# SAUSA300_0907 GTP pyrophosphokinase, Staphylococcus aureus

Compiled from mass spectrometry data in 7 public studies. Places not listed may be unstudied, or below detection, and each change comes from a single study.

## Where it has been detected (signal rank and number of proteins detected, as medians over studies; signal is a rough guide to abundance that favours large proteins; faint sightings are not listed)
* cultured cells: #840 of 1500 (5 studies, 640 to 1000)

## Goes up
* cefazolin (16 µg/mL) vs untreated, in Staphylococcus aureus USA300 JE2 cultures in BHI broth: 3.1-fold (n=3)
* growth on bovine serum vs growth on BHI, in Staphylococcus aureus JE2 (MRSA) cultures grown on agar: 4-fold (n=5)
* growth in milk vs growth on BHI, in Staphylococcus aureus JE2 (MRSA) cultures grown on agar: 2.1-fold (n=5)